Title: Platelet-activating factor acetylhydrolase 2, cytoplasmic (Pafah2) in Mus musculus

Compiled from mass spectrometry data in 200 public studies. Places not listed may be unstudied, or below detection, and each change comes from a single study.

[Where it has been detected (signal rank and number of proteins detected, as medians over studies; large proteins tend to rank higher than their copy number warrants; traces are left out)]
  peritoneal mast cells — rank 850 of 4700 (1 study)
  hepatocytes — rank 1300 of 6600 (3 studies, 1200 to 1700)
  kidney tubules — rank 1500 of 6100 (2 studies, 1400 to 1600)
  blood basophils — rank 1200 of 3700 (1 study)
  kidney — rank 1500 of 5100 (22 studies, middle half 1400 to 1600)
  colon epithelium (Mus musculus with Citrobacter rodentium) — rank 1700 of 6300 (1 study)
  gastric epithelial cells — rank 1500 of 4400 (1 study)
  liver — rank 1600 of 4900 (79 studies, middle half 1400 to 1900)
  colon epithelial cells — rank 1700 of 5800 (4 studies, 1500 to 2600)
  intestinal epithelial cells — rank 1900 of 7300 (1 study)
  jejunum — rank 2000 of 7600 (2 studies, 1600 to 2400)
  distal colon — rank 2000 of 6000 (1 study)
  stomach — rank 2400 of 7700 (3 studies, 2200 to 2800)
  proximal colon — rank 2100 of 5900 (1 study)
  alveolar type 2 cells — rank 1700 of 3700 (1 study)
  IMG microglial cells — rank 2600 of 7700 (2 studies, 2400 to 2700)
  colon — rank 2700 of 8200 (4 studies, 2600 to 3800)
  large intestine — rank 2600 of 7300 (1 study)
  intestinal organoids — rank 2300 of 5300 (2 studies, 2200 to 2400)
  podocytes — rank 2800 of 7400 (1 study)
  ileum — rank 2500 of 6100 (1 study)
  primary hepatocytes — rank 2300 of 4900 (2 studies, 1500 to 3100)
  glomeruli — rank 3200 of 9700 (1 study)
  pancreatic cancer organoids — rank 2400 of 5100 (1 study)
  blood myeloid cells — rank 2600 of 6000 (1 study)
  N9 microglia — rank 2800 of 6300 (1 study)
  intestine — rank 3100 of 7600 (3 studies, 2100 to 3400)
  saliva — rank 1900 of 2700 (1 study)
  gonadal white adipocytes — rank 3200 of 7600 (1 study)
  bone marrow neutrophils — rank 2300 of 4000 (3 studies, 2100 to 2500)
  paw skin — rank 3100 of 6900 (2 studies, 1800 to 4300)
  lung neutrophils — rank 2400 of 4200 (1 study)
  small intestine epithelium — rank 2500 of 4200 (2 studies, 2400 to 2500)
  small intestine — rank 2900 of 6000 (2 studies, 2400 to 3400)
  AML12 cells — rank 2800 of 5600 (2 studies, 2400 to 3300)
  gonadal adipose tissue — rank 3100 of 6400 (1 study)
  mast cells — rank 3100 of 6600 (1 study)
  preMegE bone marrow progenitors — rank 2500 of 4200 (1 study)
  brown adipose tissue — rank 3200 of 6100 (3 studies, 2600 to 3200)
  Paneth cells — rank 2700 of 4600 (1 study)
  BV-2 cells — rank 3700 of 8100 (1 study)
  B16 cells — rank 3100 of 5600 (1 study)
  embryonic fibroblasts — rank 3400 of 6800 (6 studies, 860 to 4700)
  Paneth cells (Mus musculus with Salmonella enterica) — rank 2800 of 4600 (1 study)
  subcutaneous adipose tissue — rank 3900 of 8700 (1 study)
  visceral adipose tissue — rank 4000 of 8700 (1 study)
  Ba/F3 cells — rank 3100 of 5300 (2 studies, 2900 to 3400)
  round spermatids — rank 3400 of 6100 (2 studies, 3000 to 3700)
  adipose tissue — rank 3500 of 6500 (1 study)
  cortical astrocytes — rank 3500 of 6500 (1 study)
  B16-F10 cells — rank 3800 of 7400 (1 study)
  pancreas — rank 3800 of 7400 (2 studies, 3500 to 4200)
  bone marrow-derived macrophages — rank 3600 of 6400 (4 studies, 3200 to 3800)
  preCFU-E bone marrow progenitors — rank 3100 of 4400 (1 study)
  brain — rank 4800 of 11000 (1 study)
  brain endothelial cells — rank 4000 of 7200 (1 study)
  preosteoclasts — rank 3500 of 5600 (1 study)
  ML-1 cells — rank 3900 of 7000 (1 study)
  pancreatic islets — rank 4400 of 8500 (2 studies, 3000 to 5700)
  calvarial osteoblasts — rank 3300 of 4800 (1 study)
  CD8+ T cells — rank 4200 of 7700 (2 studies, 3600 to 4800)
  subcutaneous white adipose tissue — rank 3700 of 6100 (1 study)
  cardiomyocytes — rank 3600 of 5500 (1 study)
  skin fibroblasts — rank 3500 of 5400 (1 study)
  NSC-34 cells — rank 3900 of 6300 (1 study)
  testis — rank 4300 of 7800 (4 studies, 3800 to 6700)
  bone marrow inflammatory monocytes — rank 4000 of 6700 (1 study)
  pancreatic cancer cells — rank 4200 of 7100 (1 study)
  lung — rank 4100 of 7000 (9 studies, middle half 3400 to 4900)
  bone marrow — rank 4500 of 7600 (2 studies, 3500 to 5500)
  Th2 cells — rank 4400 of 7200 (1 study)
  heart — rank 4200 of 6500 (3 studies, 3000 to 4400)
  cultured microglia — rank 4400 of 7000 (1 study)
  glomerulus — rank 4100 of 6100 (3 studies, 2700 to 4300)
  spleen — rank 5200 of 8300 (3 studies, 5100 to 5300)
  blood progenitor cells — rank 5200 of 8300 (1 study)
  embryonic stem cells — rank 5000 of 7200 (3 studies, 4000 to 5300)
  hepatoma cells — rank 5500 of 8600 (1 study)
  thoracic aorta — rank 5300 of 7900 (1 study)
  MIN6 cells — rank 5500 of 8300 (1 study)
  kidney glomerulus — rank 5700 of 8800 (1 study)
  spinal cord stem cell cultures — rank 5300 of 7700 (1 study)

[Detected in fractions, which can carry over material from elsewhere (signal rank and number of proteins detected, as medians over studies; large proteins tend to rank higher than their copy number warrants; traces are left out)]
  liver, cytoplasm — rank 1100 of 6600 (1 study)
  liver, mitochondria — rank 770 of 2700 (1 study)
  bone marrow, membranes — rank 2100 of 8500 (1 study)

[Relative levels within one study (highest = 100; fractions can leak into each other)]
  kidney 100
  BV-2 cells 100, cultured microglia 49, microglia 3
  kidney 100, liver 98, brain 18
  kidney 100, liver 63, stomach 47, large intestine 43, down to brain 13
  paw skin 100, sciatic nerve 17, dorsal root ganglion 13, dorsal spinal cord 10

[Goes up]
  quizartinib (24 h) vs untreated, in mouse Ba/F3 cells expressing FLT3-ITD with the insertion in the juxtamembrane domain: 1.7-fold (n=4)
  24 h of epiblast-like cell induction vs untreated, in mouse embryonic stem cells (E14TG2a) differentiated towards epiblast-like cells: 1.7-fold (n=4)
  Pam3CSK4 priming then transfected Kdo2-lipid A vs untreated, in immortalized bone-marrow-derived macrophages from mice: 2.1-fold (n=3)
  differentiated enterocyte-like state (Wnt inhibition with IWP-2) vs crypt-like state (Wnt stimulation with CHIR99021), in mini-gut organoids grown from mouse Lgr5+ intestinal stem cells in Matrigel: 1.9-fold (n=3)
  differentiated (Wnt inhibition, IWP-2) vs crypt-like (Wnt stimulation, CHIR99021), in mini-gut organoids grown in Matrigel from mouse Lgr5+ intestinal stem cells: 2-fold (n=3)
  4 weeks vs 1 week of age, in kidney of C57BL/6J mice: 2-fold (n=10)
  4 weeks vs 1 week of age, in liver of C57BL/6J mice: 2.6-fold (n=10)
  lanifibranor (30 mg/kg, 21 days) vs vehicle, in liver of female Lal-/- (lysosomal acid lipase-deficient) mice: 2.7-fold (n=4)
  Ndufs4 knockout vs non-targeting control, in allograft tumors of mouse melanoma cells grown in C57BL/6 mice: 1.3-fold (n=4)
  beta-cell Vps41 knockout vs floxed control, in pancreatic islets of female mice: 3.8-fold (n=3)
  24 h 2D culture of primary hepatocytes vs whole liver, in primary hepatocytes isolated from liver of adult male C57BL/6NTac mice and 2D-cultured vs liver of adult male C57BL/6NTac mice: quantified only in Cultured 24 h (n=8)
  high-fat diet vs control diet, in subcutaneous white adipose tissue of adult male C57BL/6 mice: 1.8-fold (n=6)
  cold (5 °C) vs thermoneutral (30 °C), 3 weeks, in subcutaneous white adipose tissue of male C57BL/6J mice: 3.5-fold (n=5)

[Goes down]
  CYLD-deficient vs wild-type, day 4 of reprogramming, in mouse embryonic fibroblasts and early iPSC colonies during reprogramming with Yamanaka factors: quantified only in WT day 4 (n=3)
  Rbm20 P635L knock-in vs wild type, in NP-40 soluble fraction of left ventricles of 14-17 week old mice: 1.3-fold (n=6)
  Rbm20 R636Q knock-in vs wild type, in NP-40 soluble fraction of left ventricles of 14-17 week old mice: 1.5-fold (n=6)
  unilateral ureteral obstruction vs sham operation, in kidney of adult mice: 7.6-fold (n=5)
  osmotic stress (sucrose 450 mosm/L, 24 h) vs control medium, both mock transfected, in mouse embryonic fibroblast (MEF) cells: 4.5-fold (n=5)

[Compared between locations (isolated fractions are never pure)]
  kidney vs brain, in Mus musculus: 5.4-fold higher (n=2)
  lobule layer 8 vs lobule layer 1, in hepatocytes sorted by CD73 and E-cadherin from mouse liver: 2.1-fold lower (n=5)
  liver vs brain, in Mus musculus: 5.3-fold higher (n=2)
  lung vs kidney, in Mus musculus: quantified only in kidney (n=3)
  lung vs liver, ZT10, in Mus musculus nuclear extract: 7.5-fold lower (n=3)
  sorted mast cells vs total peritoneal exudate cells, in Mus musculus: 8.8-fold higher (n=6)
  preCFU-E vs preMegE, both wild type, in Mus musculus: 1.5-fold lower (n=3)